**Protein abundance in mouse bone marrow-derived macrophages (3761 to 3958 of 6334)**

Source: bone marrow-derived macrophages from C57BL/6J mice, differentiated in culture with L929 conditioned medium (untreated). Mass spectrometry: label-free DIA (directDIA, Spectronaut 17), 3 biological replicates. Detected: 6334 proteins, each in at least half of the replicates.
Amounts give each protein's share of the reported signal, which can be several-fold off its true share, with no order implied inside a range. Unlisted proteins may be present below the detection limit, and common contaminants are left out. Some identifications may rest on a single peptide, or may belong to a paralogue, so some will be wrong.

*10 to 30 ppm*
Abhd11; Acss2; Adnp; Aim2; Aldh1b1; Alg9; Araf; Arhgap31; Atp11c; Atp2c1; Atp5mj; Aurka.
Bad; Bet1; Bloc1s3; Bloc1s6; Bmp2k; Bsdc1; Calhm2; Capn5; Ccdc51; Ccl2; Cd28; Cdc16.
Cdca3; Cdk7; Chac2; Chaf1a; Chd8; Chmp7; Clcn5; Clpb; Crnkl1; Csad; Ctc1; Dcaf8.
Dcun1d5; Dennd1a; Derpc; Dnajc19; Dpy19l1; Ect2; Eefsec; Efr3a; Eif4e3; Ezh2; Fam111a; Fam241a.
Fbxo3; Fdxr; Fez2; Fhip2a; Fig4; Flad1; Foxk1; Fuca2; Galnt1; Gdap2; Gde1; Glipr2.
Gmnn; Golga7; Gsdme; Gstt3; Guk1; H2ax; Hmgn1; Hps3; Icoslg; Ier3ip1; Inpp5b; Inpp5k.
Ints1; Iqsec1; Irag2; Irak4; Irf9; Isy1; Itpr3; Ivns1abp; Kif1b; Kif20a; Klhl9; Krr1.
Lemd3; Llgl1; Madd; Mak16; Mccc1; Mitf; Mix23; Mpo; Mpst; Mrpl10; Mrpl14; Mrpl17.
Mrpl2; Mrps15; Mrps28; Mrps6; Msto1; Mthfr; Ndufb8; Nedd1; Nfam1; Nfkb2; Nfyc; Nol9.
Nosip; Nqo1; Nrbp1; Nsd3; Nvl; Pdpk1; Pf4; Pik3cb; Pitpnc1; Plxdc1; Pno1; Poglut1.
Polr1a; Ppox; Ppp3r1; Prmt3; Psen2; Ptdss1; Ptpn2; Ptpn9; Pwp2; Qsox2; Rad51ap1; Ramac.
Rasal3; Rbl1; Rbm28; Rbm34; Rhob; Rmdn2; Rnf20; Rnf40; Rprd2; S100a1; Sap30bp; Saraf.
Sco2; Sdhd; Sec14l1; Slc12a6; Slc16a1; Slc35b1; Slc7a1; Snrpc; Snx20; Snx29; Stambpl1; Stard4.
Stk26; Stx5; Sun1; Surf1; Taco1; Tbce; Tcp11l1; Tgfb1; Tkfc; Tmem230; Tor1a; Tpcn2.
Trim32; Trim56; Trip4; Trmt10c; Trmt1l; Trmt6; Ttc4; Tut7; Ubac2; Ube2o; Ubl3; Uck2.
Uhrf2; Unc13d; Upf2; Uqcc4; Usp18; Usp19; Vnn1; Wdr4; Wipi2; Wtap; Xab2; Xpo4.
Xrcc1; Yipf5; Znf512; Znf830; Zwilch; Zzef1.